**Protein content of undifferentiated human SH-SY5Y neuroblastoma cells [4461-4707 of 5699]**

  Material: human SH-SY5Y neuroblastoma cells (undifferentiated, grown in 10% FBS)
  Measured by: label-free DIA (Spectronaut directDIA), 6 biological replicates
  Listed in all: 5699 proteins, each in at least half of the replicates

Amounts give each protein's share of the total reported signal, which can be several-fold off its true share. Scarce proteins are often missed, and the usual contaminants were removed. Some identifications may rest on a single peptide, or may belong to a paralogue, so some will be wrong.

| Gene | Name | Abundance (ppm) | Found in |
| --- | --- | --- | --- |
| HMG20A | High mobility group protein 20A | 11 | 6/6 |
| NUB1 | NEDD8 ultimate buster 1 | 11 | 6/6 |
| FUT11 | GDP-fucose protein O-fucosyltransferase 4 | 11 | 6/6 |
| DDX59 | Probable ATP-dependent RNA helicase DDX59 | 11 | 6/6 |
| MTMR9 | Myotubularin-related protein 9 | 11 | 6/6 |
| PNO1 | RNA-binding protein PNO1 | 11 | 6/6 |
| BAD | Bcl2-associated agonist of cell death | 11 | 6/6 |
| SRCAP | Helicase SRCAP | 11 | 6/6 |
| STX17 | Syntaxin-17 | 11 | 6/6 |
| OPA3 | Optic atrophy 3 protein | 11 | 6/6 |
| HECTD1 | E3 ubiquitin-protein ligase HECTD1 | 11 | 6/6 |
| VIP | VIP peptides | 11 | 6/6 |
| UBAC1 | Ubiquitin-associated domain-containing protein 1 | 11 | 6/6 |
| TRUB1 | Pseudouridylate synthase TRUB1 | 11 | 6/6 |
| C1D | Nuclear nucleic acid-binding protein C1D | 11 | 6/6 |
| MED25 | Mediator of RNA polymerase II transcription subunit 25 | 11 | 6/6 |
| NAGLU | Alpha-N-acetylglucosaminidase | 11 | 6/6 |
| SETD1A | Histone-lysine N-methyltransferase SETD1A | 11 | 6/6 |
| TCF25 | Ribosome quality control complex subunit TCF25 | 11 | 6/6 |
| TEX264 | Testis-expressed protein 264 | 11 | 6/6 |
| CLN3 | Battenin | 11 | 6/6 |
| DUSP4 | Dual specificity protein phosphatase 4 | 11 | 5/6 |
| JUP | Junction plakoglobin | 11 | 6/6 |
| NAT14 | Probable N-acetyltransferase 14 | 11 | 6/6 |
| OGDHL | 2-oxoglutarate dehydrogenase-like, mitochondrial | 11 | 6/6 |
| DNAJC17 | DnaJ homolog subfamily C member 17 | 11 | 6/6 |
| GNG10 | Guanine nucleotide-binding protein G(I)/G(S)/G(O) subunit gamma-10 | 11 | 6/6 |
| RAB3D | Ras-related protein Rab-3D | 11 | 6/6 |
| PDK3 | [Pyruvate dehydrogenase (acetyl-transferring)] kinase isozyme 3, mitochondrial | 11 | 6/6 |
| RABGGTB | Geranylgeranyl transferase type-2 subunit beta | 11 | 6/6 |
| UBXN4 | UBX domain-containing protein 4 | 11 | 6/6 |
| PHF3 | PHD finger protein 3 | 11 | 6/6 |
| RALGAPA1 | Ral GTPase-activating protein subunit alpha-1 | 11 | 6/6 |
| BCAR1 | Breast cancer anti-estrogen resistance protein 1 | 11 | 6/6 |
| TMF1 | TATA element modulatory factor | 11 | 6/6 |
| ZNF638 | Zinc finger protein 638 | 11 | 6/6 |
| SLC6A6 | Sodium- and chloride-dependent taurine transporter | 11 | 6/6 |
| FAM20B | Glycosaminoglycan xylosylkinase | 11 | 6/6 |
| FARP2 | FERM, ARHGEF and pleckstrin domain-containing protein 2 | 11 | 6/6 |
| MED16 | Mediator of RNA polymerase II transcription subunit 16 | 11 | 6/6 |
| ETFDH | Electron transfer flavoprotein-ubiquinone oxidoreductase, mitochondrial | 11 | 6/6 |
| ATG2B | Autophagy-related protein 2 homolog B | 11 | 6/6 |
| NSMCE1 | Non-structural maintenance of chromosomes element 1 homolog | 11 | 6/6 |
| ZNF598 | E3 ubiquitin-protein ligase ZNF598 | 11 | 6/6 |
| RBM19 | Probable RNA-binding protein 19 | 11 | 6/6 |
| GPNMB | Transmembrane glycoprotein NMB | 11 | 5/6 |
| TXNL4B | Thioredoxin-like protein 4B | 11 | 6/6 |
| RAB23 | Ras-related protein Rab-23 | 11 | 6/6 |
| URI1 | Unconventional prefoldin RPB5 interactor 1 | 11 | 6/6 |
| PSMC3IP | Homologous-pairing protein 2 homolog | 11 | 6/6 |
| PRKCI | Protein kinase C iota type | 11 | 6/6 |
| ATG9A | Autophagy-related protein 9A | 11 | 6/6 |
| MAF1 | Repressor of RNA polymerase III transcription MAF1 homolog | 11 | 6/6 |
| ANKMY2 | Ankyrin repeat and MYND domain-containing protein 2 | 11 | 6/6 |
| RABEP1 | Rab GTPase-binding effector protein 1 | 11 | 6/6 |
| RAD51C | DNA repair protein RAD51 homolog 3 | 11 | 6/6 |
| TMUB1 | Transmembrane and ubiquitin-like domain-containing protein 1 | 11 | 6/6 |
| SCD | Stearoyl-CoA desaturase | 11 | 6/6 |
| FLII | Protein flightless-1 homolog | 11 | 6/6 |
| PLEKHA1 | Pleckstrin homology domain-containing family A member 1 | 11 | 6/6 |
| LGMN | Legumain | 11 | 6/6 |
| CCDC127 | Coiled-coil domain-containing protein 127 | 11 | 6/6 |
| SPOUT1 | 28S rRNA (uridine-N(3))-methyltransferase | 11 | 6/6 |
| VPS26C | Vacuolar protein sorting-associated protein 26C | 11 | 6/6 |
| EHHADH | Peroxisomal bifunctional enzyme | 11 | 6/6 |
| EHBP1 | EH domain-binding protein 1 | 11 | 6/6 |
| THG1L | Probable tRNA(His) guanylyltransferase | 11 | 6/6 |
| YBEY | Endoribonuclease YbeY | 11 | 6/6 |
| TBL2 | Transducin beta-like protein 2 | 11 | 6/6 |
| ATP2C1 | Calcium-transporting ATPase type 2C member 1 | 11 | 6/6 |
| UBAC2 | Ubiquitin-associated domain-containing protein 2 | 11 | 6/6 |
| WASH6P | WAS protein family homolog 6 | 11 | 6/6 |
| TSPAN31 | Tetraspanin-31 | 11 | 6/6 |
| MELTF | Melanotransferrin | 11 | 6/6 |
| INTS15 | Integrator complex subunit 15 | 11 | 5/6 |
| RYBP | RING1 and YY1-binding protein | 11 | 6/6 |
| DHRS7 | Dehydrogenase/reductase SDR family member 7 | 11 | 6/6 |
| PARG | Poly(ADP-ribose) glycohydrolase | 11 | 6/6 |
| CDCA7L | Cell division cycle-associated 7-like protein | 11 | 6/6 |
| KIF20A | Kinesin-like protein KIF20A | 11 | 6/6 |
| GK | Glycerol kinase | 11 | 4/6 |
| GTPBP3 | 5-taurinomethyluridine-[tRNA] synthase subunit GTPB3, mitochondrial | 11 | 6/6 |
| PPP1R35 | Protein phosphatase 1 regulatory subunit 35 | 11 | 5/6 |
| OSTC | Oligosaccharyltransferase complex subunit OSTC | 11 | 6/6 |
| SRPRA | Signal recognition particle receptor subunit alpha | 11 | 6/6 |
| BCR | Breakpoint cluster region protein | 11 | 5/6 |
| CASTOR2 | Cytosolic arginine sensor for mTORC1 subunit 2 | 11 | 6/6 |
| CROT | Peroxisomal carnitine O-octanoyltransferase | 11 | 4/6 |
| YY1 | Transcriptional repressor protein YY1 | 11 | 6/6 |
| UTP3 | Something about silencing protein 10 | 10 | 6/6 |
| CNOT11 | CCR4-NOT transcription complex subunit 11 | 10 | 6/6 |
| SLC12A4 | Solute carrier family 12 member 4 | 10 | 6/6 |
| NARF | Nuclear prelamin A recognition factor | 10 | 6/6 |
| MGST3 | Glutathione S-transferase 3, mitochondrial | 10 | 6/6 |
| STX16 | Syntaxin-16 | 10 | 6/6 |
| FAM221A | Protein FAM221A | 10 | 6/6 |
| TBP | TATA-box-binding protein | 10 | 6/6 |
| EMC10 | ER membrane protein complex subunit 10 | 10 | 6/6 |
| KIAA0319L | Dyslexia-associated protein KIAA0319-like protein | 10 | 6/6 |
| EEFSEC | Selenocysteine-specific elongation factor | 10 | 6/6 |
| COMMD8 | COMM domain-containing protein 8 | 10 | 6/6 |
| SP3 | Transcription factor Sp3 | 10 | 6/6 |
| BIRC5 | Baculoviral IAP repeat-containing protein 5 | 10 | 6/6 |
| BAG5 | BAG family molecular chaperone regulator 5 | 10 | 6/6 |
| MAP4K5 | Mitogen-activated protein kinase kinase kinase kinase 5 | 10 | 6/6 |
| DYNC2I2 | Cytoplasmic dynein 2 intermediate chain 2 | 10 | 6/6 |
| SDR39U1 | Epimerase family protein SDR39U1 | 10 | 6/6 |
| STX5 | Syntaxin-5 | 10 | 6/6 |
| MBOAT7 | Membrane-bound acylglycerophosphatidylinositol O-acyltransferase MBOAT7 | 10 | 6/6 |
| MPDZ | Multiple PDZ domain protein | 10 | 6/6 |
| SH3BP4 | SH3 domain-binding protein 4 | 10 | 6/6 |
| SEC63 | Translocation protein SEC63 homolog | 10 | 6/6 |
| CAMKV | CaM kinase-like vesicle-associated protein | 10 | 5/6 |
| AGPAT5 | 1-acyl-sn-glycerol-3-phosphate acyltransferase epsilon | 10 | 6/6 |
| ORC5 | Origin recognition complex subunit 5 | 10 | 6/6 |
| SCAF11 | Protein SCAF11 | 10 | 6/6 |
| LMO1/LMO3 | Rhombotin-1 | 10 | 6/6 |
| POLA1 | DNA polymerase alpha catalytic subunit | 10 | 6/6 |
| ZFHX3 | Zinc finger homeobox protein 3 | 10 | 6/6 |
| NAB2 | NGFI-A-binding protein 2 | 10 | 6/6 |
| BRD2 | Bromodomain-containing protein 2 | 10 | 6/6 |
| NDUFAF5 | Arginine-hydroxylase NDUFAF5, mitochondrial | 10 | 6/6 |
| EEA1 | Early endosome antigen 1 | 10 | 6/6 |
| TMEM165 | Putative divalent cation/proton antiporter TMEM165 | 10 | 6/6 |
| INF2 | Inverted formin-2 | 10 | 6/6 |
| PLXNA3 | Plexin-A3 | 10 | 6/6 |
| MTG1 | Mitochondrial ribosome-associated GTPase 1 | 10 | 6/6 |
| EPB41L5 | Band 4.1-like protein 5 | 10 | 6/6 |
| ARL1 | ADP-ribosylation factor-like protein 1 | 10 | 6/6 |
| TBC1D9B | TBC1 domain family member 9B | 10 | 6/6 |
| HLTF | Helicase-like transcription factor | 10 | 6/6 |
| TECPR1 | Tectonin beta-propeller repeat-containing protein 1 | 10 | 6/6 |
| HAUS5 | HAUS augmin-like complex subunit 5 | 10 | 6/6 |
| PCIF1 | mRNA (2'-O-methyladenosine-N(6)-)-methyltransferase | 10 | 6/6 |
| COA3 | Cytochrome c oxidase assembly factor 3 homolog, mitochondrial | 10 | 6/6 |
| RBMX2 | RNA-binding motif protein, X-linked 2 | 10 | 6/6 |
| NUBP1 | Cytosolic Fe-S cluster assembly factor NUBP1 | 10 | 6/6 |
| AP1G2 | AP-1 complex subunit gamma-like 2 | 10 | 6/6 |
| ATRN | Attractin | 10 | 6/6 |
| CCDC83 | Coiled-coil domain-containing protein 83 | 10 | 6/6 |
| PLCD4 | 1-phosphatidylinositol 4,5-bisphosphate phosphodiesterase delta-4 | 10 | 6/6 |
| GLTP | Glycolipid transfer protein | 10 | 6/6 |
| TOP3B | DNA topoisomerase 3-beta-1 | 10 | 6/6 |
| MED6 | Mediator of RNA polymerase II transcription subunit 6 | 10 | 6/6 |
| PCDHB18P/PCDHB16/PCDHB8/… | Putative protocadherin beta-18 | 10 | 6/6 |
| FGF2 | Fibroblast growth factor 2 | 10 | 6/6 |
| ELF2 | ETS-related transcription factor Elf-2 | 10 | 6/6 |
| ZNF8 | Zinc finger protein 8 | 10 | 5/6 |
| RPF2 | Ribosome production factor 2 homolog | 10 | 6/6 |
| BPTF | Nucleosome-remodeling factor subunit BPTF | 9.9 | 6/6 |
| ATP5MJ | ATP synthase F(0) complex subunit j, mitochondrial | 9.9 | 6/6 |
| YPEL5 | Protein yippee-like 5 | 9.9 | 6/6 |
| GCH1 | GTP cyclohydrolase 1 | 9.9 | 6/6 |
| BNIP2 | BCL2/adenovirus E1B 19 kDa protein-interacting protein 2 | 9.9 | 6/6 |
| PLEKHO2 | Pleckstrin homology domain-containing family O member 2 | 9.9 | 6/6 |
| SPCS1 | Signal peptidase complex subunit 1 | 9.9 | 6/6 |
| ISOC2 | Isochorismatase domain-containing protein 2 | 9.9 | 6/6 |
| MRGBP | MRG/MORF4L-binding protein | 9.9 | 6/6 |
| NCOR2 | Nuclear receptor corepressor 2 | 9.9 | 6/6 |
| SIPA1 | Signal-induced proliferation-associated protein 1 | 9.9 | 6/6 |
| TIMM29 | Mitochondrial import inner membrane translocase subunit Tim29 | 9.9 | 6/6 |
| UTP20 | Small subunit processome component 20 homolog | 9.9 | 6/6 |
| CD276 | CD276 antigen | 9.9 | 6/6 |
| RIPOR1 | Rho family-interacting cell polarization regulator 1 | 9.9 | 6/6 |
| NLRX1 | NLR family member X1 | 9.9 | 6/6 |
| ALKBH1 | Nucleic acid dioxygenase ALKBH1 | 9.9 | 6/6 |
| PSMG4 | Proteasome assembly chaperone 4 | 9.8 | 6/6 |
| SERPINE1 | Plasminogen activator inhibitor 1 | 9.8 | 6/6 |
| MTARC1 | Mitochondrial amidoxime-reducing component 1 | 9.8 | 6/6 |
| NLGN4X/NLGN4Y | Neuroligin-4, X-linked | 9.8 | 6/6 |
| RBPJ | Recombining binding protein suppressor of hairless | 9.8 | 6/6 |
| RSBN1 | Lysine-specific demethylase 9 | 9.8 | 6/6 |
| FARS2 | Phenylalanine--tRNA ligase, mitochondrial | 9.7 | 6/6 |
| PPIP5K2 | Inositol hexakisphosphate and diphosphoinositol-pentakisphosphate kinase 2 | 9.7 | 6/6 |
| RABAC1 | Prenylated Rab acceptor protein 1 | 9.7 | 6/6 |
| OSBPL11 | Oxysterol-binding protein-related protein 11 | 9.7 | 6/6 |
| CDK13 | Cyclin-dependent kinase 13 | 9.7 | 6/6 |
| HEBP2 | Heme-binding protein 2 | 9.7 | 6/6 |
| PPP1R12C | Protein phosphatase 1 regulatory subunit 12C | 9.7 | 5/6 |
| RPL7L1 | Ribosomal protein uL30-like | 9.7 | 6/6 |
| SVIP | Small VCP/p97-interacting protein | 9.7 | 6/6 |
| FHIT | Bis(5'-adenosyl)-triphosphatase | 9.7 | 6/6 |
| CIP2A | Protein CIP2A | 9.7 | 6/6 |
| GMNN | Geminin | 9.6 | 5/6 |
| IFT70A | Intraflagellar transport protein 70A | 9.6 | 6/6 |
| HEATR6 | HEAT repeat-containing protein 6 | 9.6 | 6/6 |
| POLG | DNA polymerase subunit gamma-1 | 9.6 | 6/6 |
| RNF123 | E3 ubiquitin-protein ligase RNF123 | 9.6 | 6/6 |
| SAP30 | Histone deacetylase complex subunit SAP30 | 9.6 | 6/6 |
| LBR | Delta(14)-sterol reductase LBR | 9.6 | 6/6 |
| BRD1 | Bromodomain-containing protein 1 | 9.6 | 6/6 |
| IFT74 | Intraflagellar transport protein 74 homolog | 9.6 | 6/6 |
| MICAL3 | [F-actin]-monooxygenase MICAL3 | 9.6 | 6/6 |
| PPIL2 | RING-type E3 ubiquitin-protein ligase PPIL2 | 9.6 | 6/6 |
| EFNB1 | Ephrin-B1 | 9.6 | 6/6 |
| PRRT4 | Proline-rich transmembrane protein 4 | 9.6 | 6/6 |
| TGS1 | Trimethylguanosine synthase | 9.5 | 6/6 |
| CLASRP | CLK4-associating serine/arginine rich protein | 9.5 | 6/6 |
| GFER | FAD-linked sulfhydryl oxidase ALR | 9.5 | 6/6 |
| RAPH1 | Ras-associated and pleckstrin homology domains-containing protein 1 | 9.5 | 6/6 |
| DDX19B | ATP-dependent RNA helicase DDX19B | 9.5 | 6/6 |
| GNA12 | Guanine nucleotide-binding protein subunit alpha-12 | 9.5 | 6/6 |
| CIT | Citron Rho-interacting kinase | 9.5 | 6/6 |
| SLC9A6 | Sodium/hydrogen exchanger 6 | 9.5 | 6/6 |
| LEO1 | RNA polymerase-associated protein LEO1 | 9.5 | 6/6 |
| ARPP19 | cAMP-regulated phosphoprotein 19 | 9.4 | 6/6 |
| WIPF1 | WAS/WASL-interacting protein family member 1 | 9.4 | 6/6 |
| VANGL2 | Vang-like protein 2 | 9.4 | 6/6 |
| PRIM1 | DNA primase small subunit | 9.4 | 6/6 |
| MED10 | Mediator of RNA polymerase II transcription subunit 10 | 9.4 | 6/6 |
| PPFIBP1 | Liprin-beta-1 | 9.4 | 6/6 |
| IPO13 | Importin-13 | 9.4 | 6/6 |
| COQ7 | NADPH-dependent 3-demethoxyubiquinone 3-hydroxylase, mitochondrial | 9.4 | 6/6 |
| TRAPPC6B | Trafficking protein particle complex subunit 6B | 9.4 | 6/6 |
| MAP1LC3A | Microtubule-associated protein 1 light chain 3 alpha | 9.4 | 6/6 |
| OTUD6A | OTU domain-containing protein 6A | 9.3 | 4/6 |
| THEM4 | Acyl-coenzyme A thioesterase THEM4 | 9.3 | 6/6 |
| D2HGDH | D-2-hydroxyglutarate dehydrogenase, mitochondrial | 9.3 | 6/6 |
| PCBP4 | Poly(rC)-binding protein 4 | 9.3 | 6/6 |
| SMARCA2 | SWI/SNF-related matrix-associated actin-dependent regulator of chromatin subfamily A member 2 | 9.3 | 6/6 |
| SP1 | Transcription factor Sp1 | 9.3 | 6/6 |
| ITM2C | Integral membrane protein 2C | 9.3 | 6/6 |
| REEP5 | Receptor expression-enhancing protein 5 | 9.3 | 6/6 |
| MRM3 | rRNA methyltransferase 3, mitochondrial | 9.3 | 6/6 |
| SLC12A9 | Solute carrier family 12 member 9 | 9.3 | 6/6 |
| PIKFYVE | 1-phosphatidylinositol 3-phosphate 5-kinase | 9.3 | 6/6 |
| TTC39C | Tetratricopeptide repeat protein 39C | 9.2 | 6/6 |
| NEO1 | Neogenin | 9.2 | 6/6 |
| CACNG4 | Voltage-dependent calcium channel gamma-4 subunit | 9.2 | 6/6 |
| ZNF830 | Zinc finger protein 830 | 9.2 | 6/6 |
| NUDT6 | Nucleoside diphosphate-linked moiety X motif 6 | 9.2 | 6/6 |
| TSC22D4 | TSC22 domain family protein 4 | 9.1 | 6/6 |
| METAP2 | Methionine aminopeptidase 2 | 9.1 | 6/6 |
| TRAPPC11 | Trafficking protein particle complex subunit 11 | 9.1 | 6/6 |
| TTI2 | TELO2-interacting protein 2 | 9.1 | 6/6 |
| ERLIN1 | Erlin-1 | 9.1 | 6/6 |
| WDR7 | WD repeat-containing protein 7 | 9.1 | 6/6 |
| NEDD4L | E3 ubiquitin-protein ligase NEDD4-like | 9.1 | 6/6 |
| GGA2 | ADP-ribosylation factor-binding protein GGA2 | 9.1 | 6/6 |
| GALNT1 | Polypeptide N-acetylgalactosaminyltransferase 1 | 9.1 | 6/6 |
| USP36 | Ubiquitin carboxyl-terminal hydrolase 36 | 9.1 | 6/6 |
| DKK1 | Dickkopf-related protein 1 | 9.1 | 6/6 |
| URGCP | Up-regulator of cell proliferation | 9.1 | 6/6 |
| SMAP1 | Stromal membrane-associated protein 1 | 9.1 | 6/6 |
| ROR2 | Tyrosine-protein kinase transmembrane receptor ROR2 | 9.1 | 6/6 |
| GORASP1 | Golgi reassembly-stacking protein 1 | 9.1 | 6/6 |
| STT3B | Dolichyl-diphosphooligosaccharide--protein glycosyltransferase subunit STT3B | 9.1 | 6/6 |